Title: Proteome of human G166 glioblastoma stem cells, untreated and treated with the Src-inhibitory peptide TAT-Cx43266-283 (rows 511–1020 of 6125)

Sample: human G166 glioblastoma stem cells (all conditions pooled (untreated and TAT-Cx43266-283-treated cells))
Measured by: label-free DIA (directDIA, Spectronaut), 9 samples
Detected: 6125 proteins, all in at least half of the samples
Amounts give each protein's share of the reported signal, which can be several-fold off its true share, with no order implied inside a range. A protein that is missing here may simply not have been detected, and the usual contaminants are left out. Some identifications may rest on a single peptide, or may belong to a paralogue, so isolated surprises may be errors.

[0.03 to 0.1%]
Gene,Protein
ACAD9,"Complex I assembly factor ACAD9, mitochondrial"
ACADVL,"Very long-chain specific acyl-CoA dehydrogenase, mitochondrial"
ACAT2,"Acetyl-CoA acetyltransferase, cytosolic"
ACTR1A,Alpha-centractin
ADRM1,Proteasomal ubiquitin receptor ADRM1
AK1,Adenylate kinase isoenzyme 1
ALYREF,THO complex subunit 4
ANP32A,Acidic leucine-rich nuclear phosphoprotein 32 family member A
ANP32B,Acidic leucine-rich nuclear phosphoprotein 32 family member B
ARCN1,Coatomer subunit delta
ARHGAP1,Rho GTPase-activating protein 1
ARL1,ADP-ribosylation factor-like protein 1
ARPC1B,Actin-related protein 2/3 complex subunit 1B
ARPC2,Actin-related protein 2/3 complex subunit 2
ATP1B3,Sodium/potassium-transporting ATPase subunit beta-3
BOLA2,BolA-like protein 2
BRD9,Bromodomain-containing protein 9
CAD,Multifunctional protein CAD
CAT,Catalase
CAVIN1,Caveolae-associated protein 1
CCT2,T-complex protein 1 subunit beta
CD70,CD70 antigen
CDC37,Hsp90 co-chaperone Cdc37
CHP1,Calcineurin B homologous protein 1
CKMT1A/CKMT2,"Creatine kinase U-type, mitochondrial"
CLIC4,Chloride intracellular channel protein 4
COLGALT1,Procollagen galactosyltransferase 1
COPG1,Coatomer subunit gamma-1
CPNE1,Copine-1
CPNE3,Copine-3
DARS1,"Aspartate--tRNA ligase, cytoplasmic"
DAZAP1,DAZ-associated protein 1
DCTN2,Dynactin subunit 2
DDAH1,"N(G),N(G)-dimethylarginine dimethylaminohydrolase 1"
DDX46,Probable ATP-dependent RNA helicase DDX46
DEK,Protein DEK
DENR,Density-regulated protein
DLAT,"Dihydrolipoyllysine-residue acetyltransferase component of pyruvate dehydrogenase complex, mitochondrial"
DNAJA2,DnaJ homolog subfamily A member 2
DR1,Protein Dr1
DYNC1LI1,Cytoplasmic dynein 1 light intermediate chain 1
ECHS1,"Enoyl-CoA hydratase, mitochondrial"
EIF3F,Eukaryotic translation initiation factor 3 subunit F
EIF3L,Eukaryotic translation initiation factor 3 subunit L
EIF4G2,Eukaryotic translation initiation factor 4 gamma 2
EIF5B,Eukaryotic translation initiation factor 5B
EMG1,Ribosomal RNA small subunit methyltransferase NEP1
ETHE1,"Persulfide dioxygenase ETHE1, mitochondrial"
FABP5,Fatty acid-binding protein 5
FBL,rRNA 2'-O-methyltransferase fibrillarin
FKBP2,Peptidyl-prolyl cis-trans isomerase FKBP2
FLOT2,Flotillin-2
GBE1,"1,4-alpha-glucan-branching enzyme"
GCN1,Stalled ribosome sensor GCN1
GDF15,Growth/differentiation factor 15
GLRX3,Glutaredoxin-3
GLUD1,"Glutamate dehydrogenase 1, mitochondrial"
GLUL,Glutamine synthetase
GMPPB,Mannose-1-phosphate guanylyltransferase catalytic subunit beta
GNAS,Guanine nucleotide-binding protein G(s) subunit alpha isoforms short
GNG12,Guanine nucleotide-binding protein G(I)/G(S)/G(O) subunit gamma-12
GPX1,Glutathione peroxidase 1
GPX4,Phospholipid hydroperoxide glutathione peroxidase GPX4
GRPEL1,"GrpE protein homolog 1, mitochondrial"
GTF2I,General transcription factor II-I
H3C1,Histone H3.1
HDGF,Hepatoma-derived growth factor
HEXB,Beta-hexosaminidase subunit beta
HMGB3,High mobility group protein B3
IDH3A,"Isocitrate dehydrogenase [NAD] subunit alpha, mitochondrial"
IPO9,Importin-9
ITGB1,Integrin beta-1
KPNA2,Importin subunit alpha-1
LBR,Delta(14)-sterol reductase LBR
LETM1,Mitochondrial proton/calcium exchanger protein
LSM7,U6 snRNA-associated Sm-like protein LSm7
MAP4,Microtubule-associated protein 4
MCM4,DNA replication licensing factor MCM4
MLEC,Malectin
MRPL22,Large ribosomal subunit protein uL22m
NAE1,NEDD8-activating enzyme E1 regulatory subunit
NAPA,Alpha-soluble NSF attachment protein
NDUFA4,Cytochrome c oxidase subunit NDUFA4
NDUFB10,NADH dehydrogenase [ubiquinone] 1 beta subcomplex subunit 10
NENF,Neudesin
NUDT21,Cleavage and polyadenylation specificity factor subunit 5
OAT,"Ornithine aminotransferase, mitochondrial"
OXSR1,Serine/threonine-protein kinase OSR1
PAK2,Serine/threonine-protein kinase PAK 2
PFDN6,Prefoldin subunit 6
PGK1,Phosphoglycerate kinase 1
PGM1,Phosphoglucomutase-1
PHC3,Polyhomeotic-like protein 3
PI4KA,Phosphatidylinositol 4-kinase alpha
PKM,Pyruvate kinase PKM
PLOD3,Multifunctional procollagen lysine hydroxylase and glycosyltransferase LH3
PMPCB,Mitochondrial-processing peptidase subunit beta
PNP,Purine nucleoside phosphorylase
PPAT,Amidophosphoribosyltransferase
PRKAR1A,cAMP-dependent protein kinase type I-alpha regulatory subunit
PSMB2,Proteasome subunit beta type-2
PSMC6,26S proteasome regulatory subunit 10B
PSMD3,26S proteasome non-ATPase regulatory subunit 3
PSMD7,26S proteasome non-ATPase regulatory subunit 7
PSME2,Proteasome activator complex subunit 2
RAB21,Ras-related protein Rab-21
RAB5C,Ras-related protein Rab-5C
RAC1,Ras-related C3 botulinum toxin substrate 1
RBM14,RNA-binding protein 14
RCN1,Reticulocalbin-1
RECQL,ATP-dependent DNA helicase Q1
RHEB,GTP-binding protein Rheb
RHOG,Rho-related GTP-binding protein RhoG
RNPEP,Aminopeptidase B
RPA1,Replication protein A 70 kDa DNA-binding subunit
RPL13A,Large ribosomal subunit protein uL13
RPL24,Large ribosomal subunit protein eL24
RPL29,Large ribosomal subunit protein eL29
RPL35,Large ribosomal subunit protein uL29
RPL4,Large ribosomal subunit protein uL4
RPL6,Large ribosomal subunit protein eL6
RTCB,RNA-splicing ligase RtcB homolog
SEC61G,Protein transport protein Sec61 subunit gamma
SEC63,Translocation protein SEC63 homolog
SF3A3,Splicing factor 3A subunit 3
SGTA,Small glutamine-rich tetratricopeptide repeat-containing protein alpha
SH3BGRL,Adapter SH3BGRL
SHPRH,E3 ubiquitin-protein ligase SHPRH
SLC25A1,"Tricarboxylate transport protein, mitochondrial"
SLC25A3,Solute carrier family 25 member 3
SLIRP,"SRA stem-loop-interacting RNA-binding protein, mitochondrial"
SMARCE1,SWI/SNF-related matrix-associated actin-dependent regulator of chromatin subfamily E member 1
SNRPGP15/SNRPG,Putative small nuclear ribonucleoprotein G-like protein 15
SOD3,Extracellular superoxide dismutase [Cu-Zn]
SPARC,SPARC
SRP9,Signal recognition particle 9 kDa protein
SRRM2,Serine/arginine repetitive matrix protein 2
SSR3,Translocon-associated protein subunit gamma
SSR4,Translocon-associated protein subunit delta
STRAP,Serine-threonine kinase receptor-associated protein
SUCLA2,"Succinate--CoA ligase [ADP-forming] subunit beta, mitochondrial"
TECR,Very-long-chain enoyl-CoA reductase
TMCO1,Calcium load-activated calcium channel
TMED9,Transmembrane emp24 domain-containing protein 9
TMEM43,Transmembrane protein 43
TOP1,DNA topoisomerase 1
TRA2B,Transformer-2 protein homolog beta
TRIM25,E3 ubiquitin/ISG15 ligase TRIM25
TUBA4A,Tubulin alpha-4A chain
TUBB2B,Tubulin beta-2B chain
UBE2E1,Ubiquitin-conjugating enzyme E2 E1
UBE2N,Ubiquitin-conjugating enzyme E2 N
UFD1,Ubiquitin recognition factor in ER-associated degradation protein 1
VPS35,Vacuolar protein sorting-associated protein 35
XPO1,Exportin-1
ZDBF2,DBF4-type zinc finger-containing protein 2

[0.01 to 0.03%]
Gene,Protein name
ABRACL,Costars family protein ABRACL
ACO1,Cytoplasmic aconitate hydratase
ACSL4,Long-chain-fatty-acid--CoA ligase 4
ACSS2,"Acetyl-coenzyme A synthetase, cytoplasmic"
ACTBL2,Beta-actin-like protein 2
ACTR2,Actin-related protein 2
ADSS2,Adenylosuccinate synthetase isozyme 2
AFG3L2,Mitochondrial inner membrane m-AAA protease component AFG3L2
AGK,"Acylglycerol kinase, mitochondrial"
AGPS,"Alkyldihydroxyacetonephosphate synthase, peroxisomal"
AHSA1,Activator of 90 kDa heat shock protein ATPase homolog 1
AIMP2,Aminoacyl tRNA synthase complex-interacting multifunctional protein 2
AIP,AH receptor-interacting protein
AK3,"GTP:AMP phosphotransferase AK3, mitochondrial"
AKR7A2,Aflatoxin B1 aldehyde reductase member 2
ALDH18A1,Delta-1-pyrroline-5-carboxylate synthase
ALDH9A1,4-trimethylaminobutyraldehyde dehydrogenase
AP2A1,AP-2 complex subunit alpha-1
AP2A2,AP-2 complex subunit alpha-2
AP3B1,AP-3 complex subunit beta-1
AP3S1,AP-3 complex subunit sigma-1
APPL1,DCC-interacting protein 13-alpha
ARF5,ADP-ribosylation factor 5
ARF6,ADP-ribosylation factor 6
ARL8B,ADP-ribosylation factor-like protein 8B
ARPC1A,Actin-related protein 2/3 complex subunit 1A
ARPC5L,Actin-related protein 2/3 complex subunit 5-like protein
ASNS,Asparagine synthetase [glutamine-hydrolyzing]
ATG3,Ubiquitin-like-conjugating enzyme ATG3
ATP2A3,Sarcoplasmic/endoplasmic reticulum calcium ATPase 3
ATP5F1D,"ATP synthase F(1) complex subunit delta, mitochondrial"
ATP5ME,"ATP synthase F(0) complex subunit e, mitochondrial"
ATP6V1A,V-type proton ATPase catalytic subunit A
ATP6V1B2,"V-type proton ATPase subunit B, brain isoform"
ATXN10,Ataxin-10
BAG3,BAG family molecular chaperone regulator 3
BAZ1B,Tyrosine-protein kinase BAZ1B
BORCS7,BLOC-1-related complex subunit 7
BSG,Basigin
BTF3,Transcription factor BTF3
BZW2,eIF5-mimic protein 1
CAND1,Cullin-associated NEDD8-dissociated protein 1
CAPN1,Calpain-1 catalytic subunit
CAPN2,Calpain-2 catalytic subunit
CAPRIN1,Caprin-1
CARHSP1,Calcium-regulated heat-stable protein 1
CASP3,Caspase-3
CBX1,Chromobox protein homolog 1
CCAR1,Cell division cycle and apoptosis regulator protein 1
CD47,Leukocyte surface antigen CD47
CD9,CD9 antigen
CDC5L,Cell division cycle 5-like protein
CDK2,Cyclin-dependent kinase 2
CELF1,CUGBP Elav-like family member 1
CEPT1,Choline/ethanolaminephosphotransferase 1
CHCHD3,MICOS complex subunit MIC19
CISD2,CDGSH iron-sulfur domain-containing protein 2
CLNS1A,Methylosome subunit pICln
CMPK1,UMP-CMP kinase
CNIH4,Protein cornichon homolog 4
CNP,"2',3'-cyclic-nucleotide 3'-phosphodiesterase"
COA4,"Cytochrome c oxidase assembly factor 4 homolog, mitochondrial"
COMT,Catechol O-methyltransferase
COPB1,Coatomer subunit beta
COPS4,COP9 signalosome complex subunit 4
COPS8,COP9 signalosome complex subunit 8
CORO1B,Coronin-1B
COX17,Cytochrome c oxidase copper chaperone
COX5B,"Cytochrome c oxidase subunit 5B, mitochondrial"
COX6C,Cytochrome c oxidase subunit 6C
COX7C,"Cytochrome c oxidase subunit 7C, mitochondrial"
CPOX,"Oxygen-dependent coproporphyrinogen-III oxidase, mitochondrial"
CPSF7,Cleavage and polyadenylation specificity factor subunit 7
CPT2,"Carnitine O-palmitoyltransferase 2, mitochondrial"
CSNK2B,Casein kinase II subunit beta
CSTF2,Cleavage stimulation factor subunit 2
CTBP1,C-terminal-binding protein 1
CUTA,Protein CutA
CYB5R1,NADH-cytochrome b5 reductase 1
CYBRD1,Plasma membrane ascorbate-dependent reductase CYBRD1
DAP3,Small ribosomal subunit protein mS29
DCK,Deoxycytidine kinase
DDX17,Probable ATP-dependent RNA helicase DDX17
DDX5,Probable ATP-dependent RNA helicase DDX5
DLST,"Dihydrolipoyllysine-residue succinyltransferase component of 2-oxoglutarate dehydrogenase complex, mitochondrial"
DNAJB11,DnaJ homolog subfamily B member 11
DNAJC8,DnaJ homolog subfamily C member 8
DPM1,Dolichol-phosphate mannosyltransferase subunit 1
DPM3,Dolichol-phosphate mannosyltransferase subunit 3
DYNLT3,Dynein light chain Tctex-type 3
ECH1,"Delta(3,5)-Delta(2,4)-dienoyl-CoA isomerase, mitochondrial"
ECI2,Enoyl-CoA delta isomerase 2
ECPAS,Proteasome adapter and scaffold protein ECM29
EDC4,Enhancer of mRNA-decapping protein 4
EEA1,Early endosome antigen 1
EFTUD2,116 kDa U5 small nuclear ribonucleoprotein component
EIF1,Eukaryotic translation initiation factor 1
EIF3D,Eukaryotic translation initiation factor 3 subunit D
EIF3E,Eukaryotic translation initiation factor 3 subunit E
EIF3H,Eukaryotic translation initiation factor 3 subunit H
EIF3I,Eukaryotic translation initiation factor 3 subunit I
EIF3K,Eukaryotic translation initiation factor 3 subunit K
EIF4B,Eukaryotic translation initiation factor 4B
ELOB,Elongin-B
ELOVL1,Very long chain fatty acid elongase 1
ELOVL5,Very long chain fatty acid elongase 5
EP300,Histone acetyltransferase p300
EPHA2,Ephrin type-A receptor 2
ERAP1,Endoplasmic reticulum aminopeptidase 1
ERG28,Ergosterol biosynthetic protein 28 homolog
EXOSC4,Exosome complex component RRP41
FAF2,FAS-associated factor 2
FAHD2A,"Oxaloacetate tautomerase FAHD2A, mitochondrial"
FARSB,Phenylalanine--tRNA ligase beta subunit
FIS1,Mitochondrial fission 1 protein
FKBP10,Peptidyl-prolyl cis-trans isomerase FKBP10
FKBP5,Peptidyl-prolyl cis-trans isomerase FKBP5
FUBP3,Far upstream element-binding protein 3
GALK1,Galactokinase
GET3,ATPase GET3
GFM1,"Elongation factor G, mitochondrial"
GLRX,Glutaredoxin-1
GMDS,"GDP-mannose 4,6 dehydratase"
GNA11,Guanine nucleotide-binding protein subunit alpha-11
GNAI3,Guanine nucleotide-binding protein G(i) subunit alpha-3
GPAT3,Glycerol-3-phosphate acyltransferase 3
GSDME,Gasdermin-E
GSPT1,Eukaryotic peptide chain release factor GTP-binding subunit ERF3A
H1-10,Histone H1.10
HABP2,Factor VII-activating protease
HACD3,Very-long-chain (3R)-3-hydroxyacyl-CoA dehydratase 3
HARS1,"Histidine--tRNA ligase, cytoplasmic"
HCCS,Holocytochrome c-type synthase
HEBP1,Heme-binding protein 1
HIBADH,"3-hydroxyisobutyrate dehydrogenase, mitochondrial"
HINT2,Adenosine 5'-monophosphoramidase HINT2
HMGCS1,"Hydroxymethylglutaryl-CoA synthase, cytoplasmic"
HNRNPDL,Heterogeneous nuclear ribonucleoprotein D-like
HNRNPH2,Heterogeneous nuclear ribonucleoprotein H2
HSPA1L,Heat shock 70 kDa protein 1-like
HTATSF1,17S U2 SnRNP complex component HTATSF1
HYOU1,Hypoxia up-regulated protein 1
IARS2,"Isoleucine--tRNA ligase, mitochondrial"
IDE,Insulin-degrading enzyme
IGF2R,Cation-independent mannose-6-phosphate receptor
IMPA1,Inositol monophosphatase 1
IQGAP3,Ras GTPase-activating-like protein IQGAP3
ISOC1,Isochorismatase domain-containing protein 1
KDM1A,Lysine-specific histone demethylase 1A
KIF11,Kinesin-like protein KIF11
KPNA4,Importin subunit alpha-3
KPNA6,Importin subunit alpha-7
LANCL1,Glutathione S-transferase LANCL1
LARS1,"Leucine--tRNA ligase, cytoplasmic"
LEMD2,LEM domain-containing protein 2
LIN7C,Protein lin-7 homolog C
LMNA,Prelamin-A/C
LPCAT2,Lysophosphatidylcholine acyltransferase 2
LRRC47,Leucine-rich repeat-containing protein 47
LSM6,U6 snRNA-associated Sm-like protein LSm6
LYPLA1,Acyl-protein thioesterase 1
MAGT1,Dolichyl-diphosphooligosaccharide--protein glycosyltransferase subunit MAGT1
MANF,Mesencephalic astrocyte-derived neurotrophic factor
MAPK1,Mitogen-activated protein kinase 1
MARS1,"Methionine--tRNA ligase, cytoplasmic"
MGST2,Microsomal glutathione S-transferase 2
MGST3,"Glutathione S-transferase 3, mitochondrial"
MMUT,"Methylmalonyl-CoA mutase, mitochondrial"
MRPL12,Large ribosomal subunit protein bL12m
MRPL17,Large ribosomal subunit protein bL17m
MRPL50,Large ribosomal subunit protein mL50
MRPL54,Large ribosomal subunit protein mL54
MRPL58,Large ribosomal subunit protein mL62
MRPS23,Small ribosomal subunit protein mS23
MTDH,Protein LYRIC
MTREX,Exosome RNA helicase MTR4
MVD,Diphosphomevalonate decarboxylase
MX1,Interferon-induced GTP-binding protein Mx1
MYDGF,Myeloid-derived growth factor
MYG1,MYG1 exonuclease
NARS1,"Asparagine--tRNA ligase, cytoplasmic"
NCBP1,Nuclear cap-binding protein subunit 1
NDUFA13,NADH dehydrogenase [ubiquinone] 1 alpha subcomplex subunit 13
NDUFB11,"NADH dehydrogenase [ubiquinone] 1 beta subcomplex subunit 11, mitochondrial"
NDUFS3,"NADH dehydrogenase [ubiquinone] iron-sulfur protein 3, mitochondrial"
NIBAN2,Protein Niban 2
NIPSNAP1,Protein NipSnap homolog 1
NIT2,Omega-amidase NIT2
NNMT,Nicotinamide N-methyltransferase
NOP56,Nucleolar protein 56
NPLOC4,Nuclear protein localization protein 4 homolog
NRAS,GTPase NRas
NRXN3,Neurexin-3-beta
NT5E,5'-nucleotidase
NUCB2,Nucleobindin-2
NUDCD2,NudC domain-containing protein 2
NUDT5,ADP-sugar pyrophosphatase
NUP205,Nuclear pore complex protein Nup205
NUP210,Nuclear pore membrane glycoprotein 210
NUTF2,Nuclear transport factor 2
OAS3,2'-5'-oligoadenylate synthase 3
OCIAD1,OCIA domain-containing protein 1
OTUB1,Ubiquitin thioesterase OTUB1
PABPC4,Polyadenylate-binding protein 4
PAFAH1B1,Platelet-activating factor acetylhydrolase IB subunit beta
PBDC1,Protein PBDC1
PDCD10,Programmed cell death protein 10
PDCD6IP,Programmed cell death 6-interacting protein
PDHA1,"Pyruvate dehydrogenase E1 component subunit alpha, somatic form, mitochondrial"
PFN2,Profilin-2
PGP,Glycerol-3-phosphate phosphatase
PIR,Pirin
PLAA,Phospholipase A-2-activating protein
PLEC,Plectin
PLOD1,"Procollagen-lysine,2-oxoglutarate 5-dioxygenase 1"
POLD1,DNA polymerase delta catalytic subunit
PON2,Serum paraoxonase/arylesterase 2
PPIL1,Peptidyl-prolyl cis-trans isomerase-like 1
PPM1G,Protein phosphatase 1G
PPP1CA,Serine/threonine-protein phosphatase PP1-alpha catalytic subunit
PPP1CC,Serine/threonine-protein phosphatase PP1-gamma catalytic subunit
PREP,Prolyl endopeptidase
PRKDC,DNA-dependent protein kinase catalytic subunit
PRPS2,Ribose-phosphate pyrophosphokinase 2
PSAT1,Phosphoserine aminotransferase
PSIP1,PC4 and SFRS1-interacting protein
PSMB3,Proteasome subunit beta type-3
PSMC1,26S proteasome regulatory subunit 4
PSMC2,26S proteasome regulatory subunit 7
PSMD12,26S proteasome non-ATPase regulatory subunit 12
PSMD4,26S proteasome non-ATPase regulatory subunit 4
PSMD6,26S proteasome non-ATPase regulatory subunit 6
PSMG1,Proteasome assembly chaperone 1
PTGFRN,Prostaglandin F2 receptor negative regulator
PTPN1,Tyrosine-protein phosphatase non-receptor type 1
PURB,Transcriptional regulator protein Pur-beta
RAB13,Ras-related protein Rab-13
RAB14,Ras-related protein Rab-14
RAB31,Ras-related protein Rab-31
RAD23B,UV excision repair protein RAD23 homolog B
RANGAP1,Ran GTPase-activating protein 1
RARS1,"Arginine--tRNA ligase, cytoplasmic"
RARS2,"Probable arginine--tRNA ligase, mitochondrial"
RBM12,RNA-binding protein 12
RBM8A,RNA-binding protein 8A
RDH5,Retinol dehydrogenase 5
RFT1,Man(5)GlcNAc(2)-PP-dolichol translocation protein RFT1
RHOA,Transforming protein RhoA
RNF126,E3 ubiquitin-protein ligase RNF126
RPA3,Replication protein A 14 kDa subunit
RPL19,Large ribosomal subunit protein eL19
RPL34,Large ribosomal subunit protein eL34
RPL35A,Large ribosomal subunit protein eL33
RPS15,Small ribosomal subunit protein uS19
RPS24,Small ribosomal subunit protein eS24
RPS27,Small ribosomal subunit protein eS27
RPS29,Small ribosomal subunit protein uS14
RRM2,Ribonucleoside-diphosphate reductase subunit M2
RTN3,Reticulon-3
RTRAF,"RNA transcription, translation and transport factor protein"
S100A16,Protein S100-A16
SAMM50,Sorting and assembly machinery component 50 homolog
SAP18,Histone deacetylase complex subunit SAP18
SBDS,Ribosome maturation protein SBDS
SCD5,Stearoyl-CoA desaturase 5
SCLT1,Sodium channel and clathrin linker 1
SCOC,Short coiled-coil protein
SEC61A1,Protein transport protein Sec61 subunit alpha isoform 1
SEH1L,Nucleoporin SEH1
SF3A1,Splicing factor 3A subunit 1
SFXN3,Sideroflexin-3
SH3GLB2,Endophilin-B2
SKP1,S-phase kinase-associated protein 1
SLC1A4,Neutral amino acid transporter A
SLC25A10,Mitochondrial dicarboxylate carrier
SLC25A22,Mitochondrial glutamate carrier 1
SLC25A24,Mitochondrial adenyl nucleotide antiporter SLC25A24
SLC25A4,ADP/ATP translocase 1
SLC30A7,Zinc transporter 7
SMARCA5,SWI/SNF-related matrix-associated actin-dependent regulator of chromatin subfamily A member 5
SMC1A,Structural maintenance of chromosomes protein 1A
SMC1B,Structural maintenance of chromosomes protein 1B
SMS,Spermine synthase
SNRNP200,U5 small nuclear ribonucleoprotein 200 kDa helicase
SNRPA,U1 small nuclear ribonucleoprotein A
SNRPC,U1 small nuclear ribonucleoprotein C
SNRPD2,Small nuclear ribonucleoprotein Sm D2
SNRPE,Small nuclear ribonucleoprotein E
SNRPF,Small nuclear ribonucleoprotein F
SNX12,Sorting nexin-12
SNX5,Sorting nexin-5
SOD1,Superoxide dismutase [Cu-Zn]
SORD,Sorbitol dehydrogenase
SPCS2,Signal peptidase complex subunit 2
SQOR,"Sulfide:quinone oxidoreductase, mitochondrial"
SRP14,Signal recognition particle 14 kDa protein
SRPRB,Signal recognition particle receptor subunit beta
SRSF11,Serine/arginine-rich splicing factor 11
SSB,Lupus La protein
STAT1,Signal transducer and activator of transcription 1-alpha/beta
STAT4,Signal transducer and activator of transcription 4
STAU1,Double-stranded RNA-binding protein Staufen homolog 1
SUCLG1,"Succinate--CoA ligase [ADP/GDP-forming] subunit alpha, mitochondrial"
SUGT1,Protein SGT1 homolog
SWAP70,Switch-associated protein 70
SYNGR1,Synaptogyrin-1
TAP1,Antigen peptide transporter 1
TARDBP,TAR DNA-binding protein 43
TBC1D9B,TBC1 domain family member 9B
TCERG1,Transcription elongation regulator 1
THEM6,Protein THEM6
THRAP3,Thyroid hormone receptor-associated protein 3
TIMM8A,Mitochondrial import inner membrane translocase subunit Tim8 A
TM9SF3,Transmembrane 9 superfamily member 3
TMEM165,Putative divalent cation/proton antiporter TMEM165
TMEM167A,Protein kish-A
TMEM230,Transmembrane protein 230
TMEM258,Dolichyl-diphosphooligosaccharide--protein glycosyltransferase subunit TMEM258
TMPRSS9,Transmembrane protease serine 9
TMT1A,Thiol S-methyltransferase TMT1A
TNKS1BP1,182 kDa tankyrase-1-binding protein
TOMM22,Mitochondrial import receptor subunit TOM22 homolog
TOMM70,Mitochondrial import receptor subunit TOM70
TOP2B,DNA topoisomerase 2-beta
TRIM28,Transcription intermediary factor 1-beta
TRMT10C,tRNA methyltransferase 10 homolog C
TTLL12,Tubulin--tyrosine ligase-like protein 12
TUBB6,Tubulin beta-6 chain
TWF2,Twinfilin-2
TXNDC12,Thioredoxin domain-containing protein 12
U2AF1,Splicing factor U2AF 35 kDa subunit
UBA2,SUMO-activating enzyme subunit 2
UBE2D3,Ubiquitin-conjugating enzyme E2 D3
UBL4A,Ubiquitin-like protein 4A
UBLCP1,Ubiquitin-like domain-containing CTD phosphatase 1
UBTF,Nucleolar transcription factor 1
UBXN4,UBX domain-containing protein 4
UCHL5,Ubiquitin carboxyl-terminal hydrolase isozyme L5
UFM1,Ubiquitin-fold modifier 1
UGDH,UDP-glucose 6-dehydrogenase
UGGT1,UDP-glucose:glycoprotein glucosyltransferase 1
UPF1,Regulator of nonsense transcripts 1
UQCRFS1,"Cytochrome b-c1 complex subunit Rieske, mitochondrial"
UQCRH,"Cytochrome b-c1 complex subunit 6, mitochondrial"
UROD,Uroporphyrinogen decarboxylase
USP7,Ubiquitin carboxyl-terminal hydrolase 7
VAPA,Vesicle-associated membrane protein-associated protein A
VBP1,Prefoldin subunit 3
VKORC1,Vitamin K epoxide reductase complex subunit 1
VN1R5,Vomeronasal type-1 receptor 5
VPS33A,Vacuolar protein sorting-associated protein 33A
VTA1,Vacuolar protein sorting-associated protein VTA1 homolog
XPO5,Exportin-5
ZRANB2,Zinc finger Ran-binding domain-containing protein 2